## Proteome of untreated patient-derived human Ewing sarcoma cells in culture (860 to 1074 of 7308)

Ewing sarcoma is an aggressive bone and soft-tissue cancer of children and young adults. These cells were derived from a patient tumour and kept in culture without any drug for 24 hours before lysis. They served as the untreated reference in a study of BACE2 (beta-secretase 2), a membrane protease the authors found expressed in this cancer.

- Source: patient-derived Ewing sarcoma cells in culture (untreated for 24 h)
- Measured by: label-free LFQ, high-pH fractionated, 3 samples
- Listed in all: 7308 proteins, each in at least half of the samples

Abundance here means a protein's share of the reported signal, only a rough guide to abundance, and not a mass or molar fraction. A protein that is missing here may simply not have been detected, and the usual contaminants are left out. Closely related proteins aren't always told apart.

Rank	Symbol	Name	Share (%)	Found in
860	AP2M1	AP-2 complex subunit mu	0.019	3/3
861	ACSL4	Long-chain-fatty-acid--CoA ligase 4	0.019	3/3
862	DDX21	Nucleolar RNA helicase 2	0.019	3/3
863	PSMB3	Proteasome subunit beta type-3	0.019	3/3
864	KLC1	Kinesin light chain 1	0.019	3/3
865	DDT/DDTL	D-dopachrome decarboxylase	0.019	3/3
866	KIF20A	Kinesin-like protein KIF20A	0.019	3/3
867	GSTM3	Glutathione S-transferase Mu 3	0.019	3/3
868	AP1G1	AP-1 complex subunit gamma-1	0.019	3/3
869	PRPF4	U4/U6 small nuclear ribonucleoprotein Prp4	0.019	3/3
870	CALCOCO2	Calcium-binding and coiled-coil domain-containing protein 2	0.019	3/3
871	SYNE2	Nesprin-2	0.019	3/3
872	CMPK1	UMP-CMP kinase	0.019	3/3
873	FKBP1A	Peptidyl-prolyl cis-trans isomerase FKBP1A	0.019	3/3
874	LDLR	Low-density lipoprotein receptor	0.019	3/3
875	LAMP1	Lysosome-associated membrane glycoprotein 1	0.019	3/3
876	ACACA	Acetyl-CoA carboxylase 1	0.019	3/3
877	RPL10A	Large ribosomal subunit protein uL1	0.019	3/3
878	WAPL	Wings apart-like protein homolog	0.018	3/3
879	PLAA	Phospholipase A-2-activating protein	0.018	3/3
880	GEMIN5	Gem-associated protein 5	0.018	3/3
881	RHOG	Rho-related GTP-binding protein RhoG	0.018	3/3
882	ATP5MG	ATP synthase F(0) complex subunit g, mitochondrial	0.018	3/3
883	NANS	N-acetylneuraminate-9-phosphate synthase	0.018	3/3
884	MSH2	DNA mismatch repair protein Msh2	0.018	3/3
885	SEC22B	Vesicle-trafficking protein SEC22b	0.018	3/3
886	LAMP2	Lysosome-associated membrane glycoprotein 2	0.018	3/3
887	NSFL1C	NSFL1 cofactor p47	0.018	3/3
888	SBDS	Ribosome maturation protein SBDS	0.018	3/3
889	RYR3	Ryanodine receptor 3	0.018	3/3
890	HAT1	Histone acetyltransferase type B catalytic subunit	0.018	3/3
891	PSMD6	26S proteasome non-ATPase regulatory subunit 6	0.018	3/3
892	RPS27	Small ribosomal subunit protein eS27	0.018	3/3
893	GNAI2	Guanine nucleotide-binding protein G(i) subunit alpha-2	0.018	3/3
894	FLOT1	Flotillin-1	0.018	3/3
895	GGH	Gamma-glutamyl hydrolase	0.018	3/3
896	RABGAP1	Rab GTPase-activating protein 1	0.018	3/3
897	SNX2	Sorting nexin-2	0.018	3/3
898	SERPINE2	Glia-derived nexin	0.018	3/3
899	M6PR	Cation-dependent mannose-6-phosphate receptor	0.018	3/3
900	SNRPF	Small nuclear ribonucleoprotein F	0.018	3/3
901	NPTX2	Neuronal pentraxin-2	0.018	3/3
902	SSRP1	FACT complex subunit SSRP1	0.018	3/3
903	ACSL3	Fatty acid CoA ligase Acsl3	0.018	3/3
904	NOP56	Nucleolar protein 56	0.018	3/3
905	GMFB	Glia maturation factor beta	0.018	3/3
906	HARS1	Histidine--tRNA ligase, cytoplasmic	0.018	3/3
907	LRRFIP1	Leucine-rich repeat flightless-interacting protein 1	0.018	3/3
908	UBE2V2	Ubiquitin-conjugating enzyme E2 variant 2	0.018	3/3
909	MTA2	Metastasis-associated protein MTA2	0.018	3/3
910	HNRNPDL	Heterogeneous nuclear ribonucleoprotein D-like	0.018	3/3
911	CUL1	Cullin-1	0.018	3/3
912	GOLGB1	Golgin subfamily B member 1	0.018	3/3
913	SMCHD1	Structural maintenance of chromosomes flexible hinge domain-containing protein 1	0.018	3/3
914	RTN4	Reticulon-4	0.018	3/3
915	RPS15	Small ribosomal subunit protein uS19	0.018	3/3
916	XRN2	5'-3' exoribonuclease 2	0.018	3/3
917	UNC45A	Protein unc-45 homolog A	0.018	3/3
918	PCM1	Pericentriolar material 1 protein	0.018	3/3
919	RAB6A	Ras-related protein Rab-6A	0.018	3/3
920	DLST	Dihydrolipoyllysine-residue succinyltransferase component of 2-oxoglutarate dehydrogenase complex, mitochondrial	0.018	3/3
921	DNAJC7	DnaJ homolog subfamily C member 7	0.018	3/3
922	CYFIP1	Cytoplasmic FMR1-interacting protein 1	0.017	3/3
923	ATP6V0A1	V-type proton ATPase 116 kDa subunit a 1	0.017	3/3
924	PFDN2	Prefoldin subunit 2	0.017	3/3
925	NUP93	Nuclear pore complex protein Nup93	0.017	3/3
926	ERC1	ELKS/Rab6-interacting/CAST family member 1	0.017	3/3
927	PPP3CA	Protein phosphatase 3 catalytic subunit alpha	0.017	3/3
928	HDAC2	Histone deacetylase 2	0.017	3/3
929	EIF3M	Eukaryotic translation initiation factor 3 subunit M	0.017	3/3
930	DNAJA1	DnaJ homolog subfamily A member 1	0.017	3/3
931	NOP58	Nucleolar protein 58	0.017	3/3
932	GPD2	Glycerol-3-phosphate dehydrogenase, mitochondrial	0.017	3/3
933	POLR2B	DNA-directed RNA polymerase II subunit RPB2	0.017	3/3
934	FAM120A	Constitutive coactivator of PPAR-gamma-like protein 1	0.017	3/3
935	LRBA	Lipopolysaccharide-responsive and beige-like anchor protein	0.017	3/3
936	NCAPD2	Condensin complex subunit 1	0.017	3/3
937	SP100	Nuclear autoantigen Sp-100	0.017	3/3
938	MTREX	Exosome RNA helicase MTR4	0.017	3/3
939	NPLOC4	Nuclear protein localization protein 4 homolog	0.017	3/3
940	CIAPIN1	Anamorsin	0.017	3/3
941	ADGRE5	Adhesion G protein-coupled receptor E5	0.017	3/3
942	API5	Apoptosis inhibitor 5	0.017	3/3
943	MSH6	DNA mismatch repair protein Msh6	0.017	3/3
944	SEC13	Protein SEC13 homolog	0.017	3/3
945	TEC	Tyrosine-protein kinase Tec	0.017	2/3
946	ARHGEF6	Rho guanine nucleotide exchange factor 6	0.017	3/3
947	PRRC2C	Protein PRRC2C	0.017	3/3
948	H3-7	Histone H3-7	0.017	3/3
949	SKP1	S-phase kinase-associated protein 1	0.017	3/3
950	FAU	Ubiquitin-like FUBI-ribosomal protein eS30 fusion protein	0.017	3/3
951	METAP2	Methionine aminopeptidase 2	0.017	3/3
952	LSS	Lanosterol synthase	0.017	3/3
953	F2R	Proteinase-activated receptor 1	0.017	3/3
954	CNPY2	Protein canopy homolog 2	0.017	3/3
955	COLGALT1	Procollagen galactosyltransferase 1	0.017	3/3
956	PTPRF	Receptor-type tyrosine-protein phosphatase F	0.017	3/3
957	PLCG1	1-phosphatidylinositol 4,5-bisphosphate phosphodiesterase gamma-1	0.017	3/3
958	SEC23A	Protein transport protein Sec23A	0.017	3/3
959	DIAPH1	Protein diaphanous homolog 1	0.017	3/3
960	DDAH1	N(G),N(G)-dimethylarginine dimethylaminohydrolase 1	0.017	3/3
961	FLOT2	Flotillin-2	0.017	3/3
962	EPHA3	Ephrin type-A receptor 3	0.017	3/3
963	EDC4	Enhancer of mRNA-decapping protein 4	0.017	3/3
964	RPS23	Small ribosomal subunit protein uS12	0.017	3/3
965	MACF1	Microtubule actin crosslinking factor 1	0.017	3/3
966	PRDX3	Thioredoxin-dependent peroxide reductase, mitochondrial	0.017	3/3
967	DDX18	ATP-dependent RNA helicase DDX18	0.017	3/3
968	AKR1B1	Aldo-keto reductase family 1 member B1	0.017	3/3
969	DIABLO	Diablo IAP-binding mitochondrial protein	0.017	3/3
970	KPNA4	Importin subunit alpha-3	0.017	3/3
971	ENAH	Protein enabled homolog	0.016	3/3
972	CHORDC1	Cysteine and histidine-rich domain-containing protein 1	0.016	3/3
973	GSS	Glutathione synthetase	0.016	3/3
974	PRKAR1A	cAMP-dependent protein kinase type I-alpha regulatory subunit	0.016	3/3
975	PITPNB	Phosphatidylinositol transfer protein beta isoform	0.016	3/3
976	NSDHL	Sterol-4-alpha-carboxylate 3-dehydrogenase, decarboxylating	0.016	3/3
977	RAB35	Ras-related protein Rab-35	0.016	3/3
978	TCERG1	Transcription elongation regulator 1	0.016	3/3
979	HSP90AB2P	Putative heat shock protein HSP 90-beta 2	0.016	3/3
980	AP3B1	AP-3 complex subunit beta-1	0.016	3/3
981	NME1	Nucleoside diphosphate kinase A	0.016	3/3
982	GNS	N-acetylglucosamine-6-sulfatase	0.016	3/3
983	ATP6V1E1	V-type proton ATPase subunit E 1	0.016	3/3
984	GPX7	Glutathione peroxidase 7	0.016	3/3
985	SF3A2	Splicing factor 3A subunit 2	0.016	3/3
986	ZNF207	BUB3-interacting and GLEBS motif-containing protein ZNF207	0.016	3/3
987	GBA1	Lysosomal acid glucosylceramidase	0.016	3/3
988	HSD17B12	Very-long-chain 3-oxoacyl-CoA reductase	0.016	3/3
989	TBL1XR1	F-box-like/WD repeat-containing protein TBL1XR1	0.016	3/3
990	STAT1	Signal transducer and activator of transcription 1-alpha/beta	0.016	3/3
991	CYC1	Cytochrome c1, heme protein, mitochondrial	0.016	3/3
992	PRPF6	Pre-mRNA-processing factor 6	0.016	3/3
993	H0YHG0	DnaJ homolog subfamily C member 14	0.016	3/3
994	CPNE3	Copine-3	0.016	3/3
995	GOLGA3	Golgin subfamily A member 3	0.016	3/3
996	LGALS3	Galectin-3	0.016	3/3
997	GSR	Glutathione reductase, mitochondrial	0.016	3/3
998	PFAS	Phosphoribosylformylglycinamidine synthase	0.016	3/3
999	XPO5	Exportin-5	0.016	3/3
1000	RPS21	Small ribosomal subunit protein eS21	0.016	3/3
1001	PPP5C	Serine/threonine-protein phosphatase 5	0.016	3/3
1002	CDC5L	Cell division cycle 5-like protein	0.016	3/3
1003	SUPT6H	Transcription elongation factor SPT6	0.016	3/3
1004	SDCBP	Syntenin-1	0.016	3/3
1005	MAGED2	Melanoma-associated antigen D2	0.016	3/3
1006	COPS4	COP9 signalosome complex subunit 4	0.016	3/3
1007	CRKL	Crk-like protein	0.016	3/3
1008	NUP98	Nuclear pore complex protein Nup98-Nup96	0.016	3/3
1009	TTC1	Tetratricopeptide repeat protein 1	0.016	3/3
1010	SYNE1	Nesprin-1	0.016	3/3
1011	ELOB	Elongin-B	0.016	3/3
1012	SCG2	Secretogranin-2	0.016	3/3
1013	KPNA6	Importin subunit alpha-7	0.016	3/3
1014	PPME1	Protein phosphatase methylesterase 1	0.015	3/3
1015	VBP1	Prefoldin subunit 3	0.015	3/3
1016	SH3GL1	Endophilin-A2	0.015	3/3
1017	SRRM2	Serine/arginine repetitive matrix protein 2	0.015	3/3
1018	TBC1D9B	TBC1 domain family member 9B	0.015	3/3
1019	ALYREF	THO complex subunit 4	0.015	3/3
1020	SGTA	Small glutamine-rich tetratricopeptide repeat-containing protein alpha	0.015	3/3
1021	GNG5	Guanine nucleotide-binding protein G(I)/G(S)/G(O) subunit gamma-5	0.015	3/3
1022	NUP155	Nuclear pore complex protein Nup155	0.015	3/3
1023	GNA13	Guanine nucleotide-binding protein subunit alpha-13	0.015	3/3
1024	ROCK2	Rho-associated protein kinase 2	0.015	3/3
1025	PLOD3	Multifunctional procollagen lysine hydroxylase and glycosyltransferase LH3	0.015	3/3
1026	COPS3	COP9 signalosome complex subunit 3	0.015	3/3
1027	PRPF31	U4/U6 small nuclear ribonucleoprotein Prp31	0.015	3/3
1028	PIN1	Peptidyl-prolyl cis-trans isomerase NIMA-interacting 1	0.015	3/3
1029	MCTS1	Malignant T-cell-amplified sequence 1	0.015	3/3
1030	KMO	Kynurenine 3-monooxygenase	0.015	3/3
1031	SLC38A2	Sodium-coupled neutral amino acid symporter 2	0.015	3/3
1032	UBE2M	NEDD8-conjugating enzyme Ubc12	0.015	3/3
1033	MYO1D	Unconventional myosin-Id	0.015	3/3
1034	USP9X	Ubiquitin carboxyl-terminal hydrolase 9X	0.015	3/3
1035	LETM1	Mitochondrial proton/calcium exchanger protein	0.015	3/3
1036	BST2	Bone marrow stromal antigen 2	0.015	3/3
1037	PSMD9	26S proteasome non-ATPase regulatory subunit 9	0.015	3/3
1038	MYL6B	Myosin light chain 6B	0.015	3/3
1039	DEK	Protein DEK	0.015	3/3
1040	GATD3	Glutamine amidotransferase-like class 1 domain-containing protein 3, mitochondrial	0.015	3/3
1041	IARS2	Isoleucine--tRNA ligase, mitochondrial	0.015	3/3
1042	UTS2	Urotensin-2	0.015	3/3
1043	RBM8A	RNA-binding protein 8A	0.015	3/3
1044	NAT10	RNA cytidine acetyltransferase	0.015	3/3
1045	RAB1A	Ras-related protein Rab-1A	0.015	3/3
1046	NDUFS2	NADH dehydrogenase [ubiquinone] iron-sulfur protein 2, mitochondrial	0.015	3/3
1047	NPTXR	Neuronal pentraxin receptor	0.015	3/3
1048	XPO7	Exportin-7	0.015	3/3
1049	AP3D1	AP-3 complex subunit delta-1	0.015	3/3
1050	RB1CC1	RB1-inducible coiled-coil protein 1	0.015	3/3
1051	IDH3A	Isocitrate dehydrogenase [NAD] subunit alpha, mitochondrial	0.015	3/3
1052	MYG1	MYG1 exonuclease	0.015	3/3
1053	AKR7A2	Aflatoxin B1 aldehyde reductase member 2	0.015	3/3
1054	PCYOX1	Prenylcysteine oxidase 1	0.015	3/3
1055	RCC1	Regulator of chromosome condensation	0.015	3/3
1056	ASNS	Asparagine synthetase [glutamine-hydrolyzing]	0.015	3/3
1057	PTPN13	Tyrosine-protein phosphatase non-receptor type 13	0.015	3/3
1058	CDC42BPB	Serine/threonine-protein kinase MRCK beta	0.015	3/3
1059	ATP2B1	Plasma membrane calcium-transporting ATPase 1	0.015	3/3
1060	PTPA	Serine/threonine-protein phosphatase 2A activator	0.015	3/3
1061	LRP1	Prolow-density lipoprotein receptor-related protein 1	0.015	3/3
1062	TPD52L2	Tumor protein D54	0.015	3/3
1063	AK3	GTP:AMP phosphotransferase AK3, mitochondrial	0.015	3/3
1064	MTPN	Myotrophin	0.014	3/3
1065	TOMM40	Mitochondrial import receptor subunit TOM40 homolog	0.014	3/3
1066	CBX3	Chromobox protein homolog 3	0.014	3/3
1067	DKC1	H/ACA ribonucleoprotein complex subunit DKC1	0.014	3/3
1068	PTPRS	Receptor-type tyrosine-protein phosphatase S	0.014	3/3
1069	EIF4E	Eukaryotic translation initiation factor 4E	0.014	3/3
1070	BAG6	Large proline-rich protein BAG6	0.014	3/3
1071	SKIC3	Superkiller complex protein 3	0.014	3/3
1072	GJA1	Gap junction alpha-1 protein	0.014	3/3
1073	UBE2O	(E3-independent) E2 ubiquitin-conjugating enzyme	0.014	3/3
1074	YKT6	Synaptobrevin homolog YKT6	0.014	3/3